== PARP10, Protein mono-ADP-ribosyltransferase PARP10, Homo sapiens [Q53GL7] ==

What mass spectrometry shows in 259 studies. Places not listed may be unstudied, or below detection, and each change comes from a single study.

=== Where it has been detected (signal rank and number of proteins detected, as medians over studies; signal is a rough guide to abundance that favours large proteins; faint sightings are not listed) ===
  EBC-1 cells [rank 680 of 7100 (1 study)]
  soleus muscle [rank 730 of 5800 (1 study)]
  OVCAR-8 cells [rank 850 of 6000 (1 study)]
  MCF7-TR cells [rank 640 of 3100 (1 study)]
  jejunal mucosa [rank 980 of 6400 (1 study)]
  vertebra bone marrow [rank 990 of 5400 (1 study)]
  pelvis bone marrow [rank 1100 of 5500 (1 study)]
  THP-1 cells (Homo sapiens with Mycobacterium marinum) [rank 810 of 3100 (1 study)]
  KG-1 cells [rank 1300 of 6000 (1 study)]
  breast tumor [rank 1400 of 4500 (4 studies, 390 to 2300)]
  CD34+ hematopoietic stem/progenitor cells [rank 1800 of 7000 (1 study)]
  memory T cells [rank 1700 of 5500 (1 study)]
  prostate cancer organoids [rank 1900 of 7100 (1 study)]
  LPS141 cells [rank 1900 of 6600 (1 study)]
  jejunal enterocytes [rank 1900 of 6200 (1 study)]
  skeletal muscle fibers [rank 1400 of 3200 (1 study)]
  skull bone marrow [rank 1700 of 4300 (1 study)]
  blood [rank 1500 of 3400 (1 study)]
  SCaBER cells [rank 1900 of 5400 (1 study)]
  RPMI-8226 cells [rank 2100 of 6200 (2 studies, 1600 to 2500)]
  OCI-Ly1 cells [rank 2400 of 7900 (1 study)]
  HFF-1 cells [rank 2000 of 5400 (1 study)]
  jejunal enteroids [rank 2200 of 6700 (1 study)]
  circulating osteoprogenitor cells [rank 1400 of 2900 (1 study)]
  intestine [rank 1400 of 2600 (1 study)]
  naive T cells [rank 2000 of 5400 (1 study)]
  JJN-3 cells [rank 2600 of 8400 (1 study)]
  TEX cells [rank 2400 of 6800 (1 study)]
  monocytes [rank 1800 of 3900 (1 study)]
  bronchoalveolar lavage fluid [rank 2000 of 4600 (1 study)]
  Hs 578T cells [rank 2300 of 5500 (1 study)]
  cultured cancer cells [rank 2800 of 8300 (1 study)]
  RC-K8 cells [rank 2700 of 7800 (1 study)]
  skin [rank 2200 of 5000 (2 studies, 1700 to 2800)]
  head and neck squamous cell carcinoma tumor [rank 3000 of 9200 (1 study)]
  BT40 cells [rank 2200 of 4600 (1 study)]
  MDA-MB-468 cells [rank 3000 of 8800 (2 studies, 2100 to 3900)]
  mesenchymal stem cells [rank 2700 of 6900 (2 studies, 2100 to 3300)]
  platelets [rank 1900 of 3300 (2 studies, 1400 to 2300)]
  macrophages [rank 2000 of 3600 (2 studies, 1800 to 2100)]
  CD4+CCR6+ T cells [rank 2300 of 5000 (1 study)]
  SCC13 cells [rank 2100 of 4400 (1 study)]
  T cells [rank 2400 of 5300 (2 studies, 1800 to 3000)]
  kidney tubulointerstitium [rank 2700 of 6800 (1 study)]
  sperm [rank 2800 of 6800 (2 studies, 2300 to 3300)]
  liver sinusoidal endothelial cells [rank 2800 of 6800 (1 study)]
  pelvis [rank 2500 of 5400 (1 study)]
  NCI-H929 cells [rank 3100 of 8500 (1 study)]
  cancer-associated fibroblasts [rank 2800 of 6700 (2 studies, 2500 to 3000)]
  dermal lymphatic endothelial cells [rank 2300 of 4600 (1 study)]
  tumor [rank 2700 of 6200 (1 study)]
  HFF-1 cells (Homo sapiens with Human betaherpesvirus 5) [rank 2500 of 5100 (1 study)]
  melanoma [rank 3000 of 7300 (3 studies, 2900 to 4700)]
  dental pulp stem cells [rank 2400 of 4400 (1 study)]
  THP-1 macrophages [rank 2500 of 4800 (3 studies, 2000 to 3000)]
  monocyte-derived macrophages [rank 2700 of 5700 (4 studies, 2300 to 3900)]
  DLD-1 cells [rank 3200 of 7800 (2 studies, 1100 to 5300)]
  kidney tubules [rank 2500 of 5000 (1 study)]
  KBM-7 cells [rank 3100 of 7500 (1 study)]
  liver [rank 2500 of 4900 (4 studies, 2200 to 3200)]
  conventional CD4+ T cells [rank 2000 of 3000 (1 study)]
  KG-1a cells [rank 2800 of 6000 (1 study)]
  THP-1 cells [rank 2700 of 5500 (6 studies, 940 to 4100)]
  pancreatic tumor [rank 3300 of 8200 (2 studies, 3300 to 3400)]
  skull [rank 2600 of 5100 (1 study)]
  neutrophils [rank 2300 of 3900 (2 studies, 1800 to 2900)]
  blood neutrophils [rank 2400 of 4100 (5 studies, 1700 to 2700)]
  OCI-AML3 cells [rank 2500 of 4300 (1 study)]
  hCMEC/D3 cells [rank 2800 of 5500 (2 studies, 920 to 4600)]
  CD3+ T cells [rank 2100 of 3100 (1 study)]
  lung [rank 3100 of 6700 (4 studies, 2300 to 3500)]
  cervical squamous cell carcinoma cells [rank 3000 of 6300 (1 study)]
  SK-MEL-28 cells [rank 4000 of 11000 (1 study)]
  SKM-1 cells [rank 3000 of 6000 (1 study)]
  hepatocytes [rank 2700 of 5100 (3 studies, 2300 to 3000)]
  tumor pericytes [rank 2900 of 5600 (1 study)]
  MM.1S cells [rank 3200 of 7000 (3 studies, 2200 to 3900)]
  GSC456 glioblastoma stem cells [rank 3300 of 7000 (1 study)]
  bone marrow plasma cells [rank 3000 of 5900 (1 study)]
  pleura [rank 2900 of 5500 (1 study)]
  peripheral blood mononuclear cells [rank 3100 of 6100 (4 studies, 2300 to 4300)]
  mature monocyte-derived dendritic cells [rank 2400 of 3800 (1 study)]
  SW1990 cells [rank 3300 of 7000 (1 study)]
  THP-1 macrophages (Homo sapiens with Vaccinia virus) [rank 3400 of 7200 (1 study)]
  vertebra [rank 3000 of 5700 (1 study)]
  induced regulatory T cells [rank 2400 of 3500 (1 study)]
  pancreatic cancer cells [rank 3200 of 6300 (1 study)]
  U937 cells [rank 3500 of 7300 (1 study)]
  Panc 10.05 cells [rank 3100 of 5500 (1 study)]
  kidney tubular epithelial cells [rank 4000 of 9200 (1 study)]
  NCI-H660 cells [rank 4100 of 9500 (1 study)]
  pericytes [rank 3400 of 6500 (1 study)]
  H4 cells [rank 3000 of 5100 (1 study)]
  NB4 cells [rank 2600 of 3800 (1 study)]
  pericytes (Homo sapiens with Severe acute respiratory syndrome coronavirus 2) [rank 3400 of 6500 (1 study)]
  pericytes (Homo sapiens with Human immunodeficiency virus 1 with Severe acute respiratory syndrome coronavirus 2) [rank 3400 of 6500 (1 study)]
  LS180 cells [rank 4500 of 11000 (1 study)]
  metastatic pancreatic ductal adenocarcinoma tumor [rank 3600 of 7000 (1 study)]
  LM3 cells [rank 3100 of 5300 (1 study)]
  monocyte-derived mature dendritic cells [rank 2700 of 3900 (1 study)]
  MFM223 and MDA-MB-231 cells [rank 3600 of 6900 (1 study)]
  monocyte-derived mature dendritic cells (Homo sapiens with Human alphaherpesvirus 2) [rank 2700 of 3900 (1 study)]
  breast [rank 3300 of 5900 (1 study)]
  oral squamous cell carcinoma [rank 2900 of 4600 (1 study)]
  ovarian tumor [rank 3700 of 7300 (3 studies, 2500 to 4900)]
  LS1034 cells [rank 3900 of 7900 (1 study)]
  lung tumor [rank 3500 of 6600 (3 studies, 2600 to 3700)]
  LP-1 cells [rank 3900 of 8100 (1 study)]
  CD8+ CAR-T cells [rank 3500 of 6400 (1 study)]
  Ramos cells [rank 3600 of 6700 (2 studies, 3000 to 4300)]
  colon [rank 3400 of 5800 (2 studies, 2700 to 4100)]
  blood platelets [rank 2900 of 4100 (1 study)]
  valve interstitial cells [rank 3900 of 7600 (1 study)]
  giant cell tumor of bone cells [rank 3800 of 7000 (1 study)]
  A-498 cells [rank 3900 of 7400 (1 study)]
  ME-1 cells [rank 3500 of 5800 (1 study)]
  LNCaP cells [rank 4400 of 8800 (1 study)]
  T24 cells [rank 4100 of 7700 (2 studies, 2700 to 5600)]
  intestinal epithelial cell monolayers [rank 3500 of 5500 (1 study)]
  PANC-1 cells [rank 4300 of 8500 (2 studies, 4000 to 4700)]
  colorectal tumor [rank 4700 of 10000 (1 study)]
  HEL cells [rank 3500 of 5500 (1 study)]
  A2780 cells [rank 4000 of 7300 (1 study)]
  synovial membrane [rank 4000 of 7000 (1 study)]
  Calu-3 cells (Homo sapiens with Severe acute respiratory syndrome coronavirus 2) [rank 4100 of 7400 (1 study)]
  MDA-MB-231 cells [rank 4200 of 7900 (6 studies, 2700 to 6200)]
  NALM-6 cells [rank 4300 of 8100 (1 study)]
  CD4+ CAR-T cells [rank 3500 of 5100 (1 study)]
  tonsil [rank 3400 of 5000 (1 study)]
  enteroids [rank 3900 of 6300 (1 study)]
  U251 cells [rank 4000 of 6600 (2 studies, 3200 to 4700)]
  MCF7 cells [rank 4100 of 7200 (7 studies, 1400 to 5900)]
  liver spheroids [rank 3800 of 5900 (1 study)]
  HMC3 cells [rank 4400 of 8200 (1 study)]
  adrenal gland [rank 4100 of 6900 (2 studies, 3900 to 4300)]
  osteoblasts [rank 4200 of 7100 (1 study)]
  mammary xenograft tumor (Homo sapiens with Mus musculus) [rank 4500 of 8100 (1 study)]
  AML cells [rank 4000 of 6300 (2 studies, 3900 to 4100)]
  TT cells [rank 4500 of 8100 (1 study)]
  LNCaP AI cells [rank 4100 of 6700 (1 study)]
  OPM-2 cells [rank 4600 of 8100 (1 study)]
  lymphoma cell lines [rank 4900 of 9100 (1 study)]
  leukemic stem/progenitor cells [rank 4500 of 7800 (1 study)]
  KM12C cells [rank 4200 of 6800 (1 study)]
  skin fibroblasts [rank 3900 of 5700 (3 studies, 2400 to 5000)]
  MOLM-13 cells [rank 4500 of 7600 (2 studies, 2900 to 6000)]
  Jurkat cells [rank 4500 of 7500 (4 studies, 2300 to 4800)]
  MD55A3 cells [rank 4500 of 7700 (1 study)]
  A375 cells [rank 4100 of 6200 (3 studies, 3700 to 5600)]
  iPSC-derived microglia [rank 4300 of 6700 (2 studies, 4200 to 4300)]
  PC-3 cells [rank 4700 of 7900 (2 studies, 3200 to 6100)]
  SEM cells [rank 4700 of 8100 (1 study)]
  thoracic aorta [rank 4400 of 6800 (1 study)]
  mobilized peripheral blood CD34+ cells [rank 4800 of 8300 (1 study)]
  U2OS cells [rank 4800 of 8100 (4 studies, 2300 to 6900)]
  KM12SM cells [rank 4300 of 6700 (1 study)]
  cultured adipocytes [rank 4100 of 6000 (1 study)]
  A431 cells [rank 4700 of 7900 (1 study)]
  patient-derived tumoroids [rank 4400 of 6600 (1 study)]
  K562 cells [rank 4900 of 8300 (2 studies)]
  hepatic stellate cells [rank 4300 of 6400 (1 study)]
  colorectal cancer organoids [rank 4300 of 6400 (1 study)]
  bone marrow mesenchymal stem cells [rank 4600 of 7100 (1 study)]
  iPSC-derived macrophages [rank 5200 of 9100 (1 study)]
  HepG2 cells [rank 4900 of 8000 (4 studies, 3000 to 6500)]
  cultured breast cell line [rank 4500 of 6900 (1 study)]
  GAMG cells [rank 4700 of 7400 (1 study)]
  SKOV3-IP1 cells [rank 4400 of 6300 (1 study)]
  pancreas [rank 4400 of 6400 (1 study)]
  BT-20 cells [rank 5000 of 8100 (1 study)]
  K029A cells [rank 4500 of 6600 (1 study)]
  cancer cell lines [rank 4500 of 6600 (1 study)]
  microglia [rank 4700 of 7200 (1 study)]
  HCT116 cells [rank 5900 of 11000 (1 study)]
  glioblastoma cells [rank 5300 of 8700 (2 studies, 4500 to 6200)]
  SaOS-2 cells [rank 4800 of 7000 (1 study)]
  pancreatic neuroendocrine neoplasm [rank 4800 of 7000 (1 study)]
  1BR3-hTERT cells [rank 5100 of 7400 (1 study)]
  RKO cells [rank 5100 of 7400 (1 study)]
  PSN1 cells [rank 5700 of 8900 (1 study)]
  SH-SY5Y cells [rank 5600 of 8700 (1 study)]
  1321N1 cells [rank 6300 of 11000 (1 study)]
  HMy2.C1R cells [rank 5400 of 7700 (1 study)]
  HT-1080 cells [rank 6000 of 8900 (1 study)]
  HaCaT cells [rank 6100 of 9000 (2 studies, 5700 to 6600)]
  Merkel cell carcinoma xenograft tumor (Homo sapiens with Mus musculus) [rank 7100 of 11000 (1 study)]

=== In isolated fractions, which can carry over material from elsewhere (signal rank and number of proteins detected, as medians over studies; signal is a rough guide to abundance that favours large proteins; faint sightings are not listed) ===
  Jurkat cells, extracellular vesicles [rank 250 of 4600 (1 study)]
  SW480 cells, culture medium [rank 1100 of 5100 (1 study)]

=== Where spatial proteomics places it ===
  cytosol [U2OS cells, NCI-H2009 cells, SGBS adipocytes, SGBS preadipocytes, THP-1 cells]

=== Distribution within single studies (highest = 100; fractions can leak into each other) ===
  haematopoietic and lymphoid cancer cell lines 100, kidney cancer cell lines 90, pleura cancer cell lines 76, urinary tract cancer cells 71, down to bone cancer cell lines 24
  HCC1187 cells 100, HCC70 cells 86, HCC1937 cells 75, BT-549 cells 64, down to MCF7 cells 31
  MDA-MB-157 cells 100, T47D cells 81, HCC1419 cells 73, SUM149PT cells 55, down to CAL-51 cells 46
  HCC1937 cells 100, MDA-MB-453 cells 83, HCC2157 cells 67, HCC1599 cells 64, down to SUM185PE cells 38
  KG-1 cells 100, KG-1a cells 28, SKM-1 cells 27, MOLM-13 cells 27, down to HL-60 cells 1
  TALL-104 cells 100, COG-LL-356h cells 91, COG-LL-355h cells 90, CCRF-SB cells 84, down to LC4-1 cells 31
  Panc 10.05 cells 100, SW1990 cells 96, PANC-1 cells 10, AsPC-1 cells 4, down to MIA PaCa-2 cells 3

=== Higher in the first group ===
  human A549 cells expressing doxycycline-induced V5-tagged proteins; IFNα (500 U/ml, 16 h) vs no IFNα, in V5-EGFP expressing cells: quantified only in EGFP IFN (n=3)
  human A549 cells; influenza A virus infection (18 h) vs mock: 3.4× (n=3)
  human A549 lung epithelial cells carrying an ISG15-promoter Renilla reporter (AIR cells); IFN-beta deltaS13 vs wild-type IFN-beta, both at 1x dose: 3.8× (n=3)
  human stem cell-derived lung alveolar type II epithelial cells; nsp15 H235A EndoU mutant vs wild-type SARS-CoV-2 (72 h): 2.3× (n=3)
  human acute myeloid leukaemia cells; TGS1 knockdown vs control shRNA: 1.7× (n=3)
  cultured human brain endothelial cells; interferon gamma vs untreated: 3.1× (n=3)
  human Calu-3 cells; SARS-CoV-2 infection (24 h) vs mock: 1.3× (n=3)
  human Calu-3 lung adenocarcinoma cells; ancestral SARS-CoV-2 (3 days) vs UV-inactivated ancestral virus: 2.7× (n=3)
  human Calu-3 lung adenocarcinoma cells; ancestral SARS-CoV-2 (3 days) vs not infected: 2.8× (n=3)
  human Calu-3 lung adenocarcinoma cells; alpha variant SARS-CoV-2 (3 days) vs not infected: 2.6× (n=3)
  human Calu-3 lung adenocarcinoma cells; ancestral SARS-CoV-2 (7 days) vs UV-inactivated ancestral virus: 2.1× (n=3); this study has 2 more such comparisons
  primary human CD4 T cells; 100 U interferon-beta vs vehicle at time point 7: 2.5× (n=4)
  primary human CD4 T cells; 1000 U interferon-beta vs vehicle at time point 7: 2.5× (n=4)
  colorectal cancer patient-derived organoid cells expanded in culture; interferon gamma (600 ng/ml, 48 h) vs DMSO vehicle control: 3.3× (n=3)
  embryoid bodies differentiated from human HS980 embryonic stem cells vs human HS980 embryonic stem cells; embryoid body differentiation vs undifferentiated stem cells: 1.7× (n=3)
  human fibroblast cells; Sendai virus (8 h) vs uninfected: 1.3× (n=2)
  human gingival fibroblasts cultured in vitro; HSV-1 infection 72 h vs 0 h: 1.8× (n=3)
  human HAP1 cells; IFNα2a vs untreated, in USP18 knockout: quantified only in KO + IFN (n=3)
  human HFF-1 foreskin fibroblasts; HCMV infection (48 h) vs mock, in ZAP knockout cells: quantified only in KO HCMV 48h (n=4)
  human IMR90 lung fibroblasts; replicative senescence vs proliferative cells: 1.6× (n=4)
  human induced pluripotent stem cells differentiated into keratinocytes in culture; passage 0 vs day 17 of differentiation: 4.6× (n=5)
  human jejunal enteroids derived from adult stem cells; basal-out suspension culture vs Matrigel culture, both in differentiation medium for 6 days: 1.7× (n=4)
  immortalized human KM155C25 skeletal muscle satellite cells; differentiation day 3 (72 h) vs proliferating myoblasts (day -1): 1.3× (n=3)
  immortalized human KM155C25 skeletal muscle satellite cells; differentiation day 4 (96 h) vs proliferating myoblasts (day -1): 1.5× (n=3)
  human MDA-MB-231 breast cancer cells; palbociclib (7 days) vs DMSO, in serum-containing medium: 1.3× (n=2)
  in vitro polarized macrophages derived from blood monocytes of healthy donors; M1 polarization (LPS + IFN-gamma) vs M2 polarization (IL-4 + IL-13): 3.3× (n=3)
  human NCI-H1944 lung adenocarcinoma cells; IFN-γ (24 h) vs no IFN-γ, both with negative control siRNA: 1.7× (n=3)
  human NCI-H1944 lung adenocarcinoma cells; IFN-γ (48 h) vs no IFN-γ, both with negative control siRNA: 1.5× (n=3)
  human NCI-H1944 lung adenocarcinoma cells; IFN-γ (24 h) vs no IFN-γ, both with PTP4A1 siRNA: 1.6× (n=3)
  human NCI-H1944 lung adenocarcinoma cells; IFN-γ (48 h) vs no IFN-γ, both with PTP4A1 siRNA: 1.5× (n=3)
  human OE33 oesophageal adenocarcinoma cells; radioresistant OE33R vs parental radiosensitive OE33P: 3.1× (n=4)
  human high-grade serous ovarian cancer cells; MEK inhibitor (72 h) vs DMSO: 1.6× (n=3)
  human PC3 prostate cancer cells vs human RWPE-1 benign prostate epithelial cells; PC3 prostate cancer cells vs benign RWPE-1 cells, both in MEM: 2.4× (n=3)
  human SEM B-cell acute lymphoblastic leukemia cells carrying an auxin-inducible degron on CTCF; CTCF degradation by IAA (48 h) vs untreated: 1.4× (n=3)
  human SKOV3-IP1 ovarian cancer cells; 500 nM decitabine vs untreated: 5.5× (n=3)
  human SNU-C5 colorectal cancer cells; IFNγ priming vs no priming, both infected with EPEC-1 for 2 h: 2× (n=2)
  human THP-1 monocytic cells; interferon alpha (10 ng/mL, 16 h) vs untreated: 1.8× (n=3)
  human THP-1 monocytic cells; 40 nM bis-HTE-dd-cGAMP for 18 h vs untreated: 2.9× (n=4)
  PMA-differentiated human THP-1 macrophages; heat-inactivated MVA (12 h) vs mock-infected (12 h): 1.8× (n=2)
  human U-2 OS osteosarcoma cells; IFN-γ (24 h) vs untreated control at 24 h: quantified only in IFN-γ 24 h (n=3)

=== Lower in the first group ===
  migrasomes purified from human 786-O renal carcinoma cells; ITM2B knockdown vs control: 1.7× (n=3)
  human A375 melanoma cells; CR-1-31-B (10 nM, 36 h) vs DMSO: quantified only in A375 DMSO (n=4)
  chromatin fraction of human BLaER1 cells; 6 h after induction vs uninduced, both DMSO vehicle: quantified only in 0 h DMSO (n=3)
  CT5-3hTERT cancer-associated fibroblast spheroids; everolimus vs DMSO: 1.7× (n=3)
  cultured human cells (FamB set); Torin plus ATR inhibitor vs Torin alone: 1.3× (n=4)
  patient-derived GNS166 glioma stem cells cultured as adherent neural stem cell cultures; 5 µM FRB44 vs untreated: 2.4× (n=4)
  patient-derived GNS166 glioma stem cells cultured as adherent neural stem cell cultures; 5 µM FRB56 vs untreated: 2.5× (n=4)
  human HFF-1 foreskin fibroblasts; HCMV infection (48 h) vs mock, in wild-type cells: 3.5× (n=4)
  proliferative early-passage human IMR90 lung fibroblasts; Inflachromene (5 days) vs untreated: 1.5× (n=3)
  human induced pluripotent stem cells 201B7 vs human dermal fibroblasts HDF1388 in culture; iPSC 201B7 vs parental dermal fibroblasts: quantified only in Fibroblasts (n=3)
  human LM3 hepatocellular carcinoma cells; MALAT1 knockdown vs negative control: 1.7× (n=3)
  cytosolic fraction of human MB135 myoblasts with inducible PABPN1 Ala16; doxycycline-induced expanded PABPN1 (Ala16) vs vehicle: 2.5× (n=3)
  human MCF7 breast cancer cells; long-term estrogen-deprived (LTED) cells in their own estrogen-free medium vs parental cells in normal medium: quantified only in parental (n=3)
  human MCF7 breast cancer cells; tamoxifen-resistant (TAMR) cells with 4-hydroxytamoxifen vs parental cells in normal medium: quantified only in parental (n=3)
  human MCF7 breast cancer cells; long-term estrogen deprivation vs parental regular medium: 4.3× (n=3)
  human MM.1S multiple myeloma cells; E14 (1 µM, 18 h) vs DMSO: 1.8× (n=4)
  human PSN1 pancreatic cancer cells; JNJ-64619178 plus indisulam (96 h) vs DMSO: 2× (n=8)
  in vitro differentiated human SGBS adipocytes; 10 µM TBBPA vs DMSO (8 days): 1.6× (n=4)
  human U251 glioblastoma cells under continuous temozolomide treatment; temozolomide for 21 days vs untreated: 1.5× (n=5)
  human U-2 OS osteosarcoma cells; CPSF6 knockdown vs non-silencing control, both at 37 °C: quantified only in control 37 °C (n=4)
  human UM-Chor1 chordoma cells expressing Cas9; TBXT-inhibiting DARPin D4 vs control DARPin E3_5, both with non-targeting sgRNA: 4.4× (n=3)
  human UM-Chor1 chordoma cells expressing Cas9; TBXT-inhibiting DARPin D4 vs control DARPin E3_5, both with IGFBP3 knockout: 3.1× (n=3)

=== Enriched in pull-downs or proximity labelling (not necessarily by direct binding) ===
  anti-V5 pull-downs from human A549 cells expressing doxycycline-induced V5-tagged proteins; V5-PARP10 pull-down vs V5-EGFP pull-down, both after IFNα: quantified only in PARP10 IFN (n=3)
  His-PARP10 pull-downs from human HCT116 cell lysate; PARP10 pull-down vs control pull-down: 520× (n=4)
  streptavidin pull-downs of APEX-biotinylated proteins from tetracycline-induced human U2OS cells under sodium arsenate stress; G3BP1-APEX vs NES-APEX pull-down, both with DMSO and arsenate stress: 4.2× (n=3)
  streptavidin pull-downs of APEX-biotinylated proteins from tetracycline-induced human U2OS cells under sodium arsenate stress; G3BP1-APEX vs NES-APEX pull-down, both with QUMA-1 and arsenate stress: 3.1× (n=4)

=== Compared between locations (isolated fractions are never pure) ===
  archival FFPE triple-negative breast cancer tissue, laser-microdissected cellular neighborhoods; immune-enriched vs tumor-enriched cellular neighborhood: 1.5× lower (n=4)
  Homo sapiens CD4+ T cells; nucleus vs cytosol, resting cells: 3.5× lower (n=3)
  Homo sapiens CD4+ T cells; membrane/organelle fraction vs cytosol, resting cells: 3.3× lower (n=3)
  Homo sapiens; hepatic stellate cells vs hepatocytes: 3.4× lower (n=3)
  Homo sapiens; regulatory T cells vs conventional CD4+ T cells: 2× lower (n=3)

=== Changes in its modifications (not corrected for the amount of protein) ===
  K916 ubiquitylation (GlyGly on lysine) (Q53GL7): left atrial appendage tissue of patients undergoing cardiac valve surgery; atrial fibrillation vs sinus rhythm: 2× lower (n=3)
  S431 phosphorylation (Q53GL7): human BL-2 Burkitt lymphoma cells; 30 min anti-IgM stimulation vs unstimulated, both with DMSO solvent: 2.8× higher (n=2)
  S431 phosphorylation (Q53GL7): human cardiac myocytes (HCM) in culture; 10% serum (10 min) vs untreated: 1.7× higher (n=4)
  S431 phosphorylation (Q53GL7): human DLD-1 cells; 10% serum (10 min) vs untreated: 2.6× higher (n=4)
  S431 phosphorylation (Q53GL7): human NCI-H358 lung cancer cells; MRTX1257 (24 h) vs DMSO: 2.3× lower (n=4)
  S431 phosphorylation (Q53GL7): human NCI-H358 lung cancer cells; MRTX1257 (72 h) vs DMSO: 1.3× lower (n=4)
  S431 phosphorylation (Q53GL7): human HaCaT cells; 10% serum (10 min) vs untreated: 2.7× higher (n=4)
  S431 phosphorylation (Q53GL7): human OVCAR5 ovarian cancer cells; cisplatin for 24 h vs untreated, V5 control cells: quantified only in V5 untreated (n=4)
  S431 phosphorylation (Q53GL7): human OVCAR5 ovarian cancer cells; cisplatin for 24 h vs untreated, V5-CT45 cells: quantified only in CT45 untreated (n=4)
  S431 phosphorylation (Q53GL7): human SW837 colorectal cancer cells; MRTX1257 (24 h) vs DMSO: 1.4× lower (n=4)
  S431 phosphorylation (Q53GL7): human SW837 colorectal cancer cells; MRTX1257 (72 h) vs DMSO: 1.5× lower (n=4)
  S663 phosphorylation (Q53GL7): human HaCaT cells; 10% serum (10 min) vs untreated: 7.1× higher (n=4)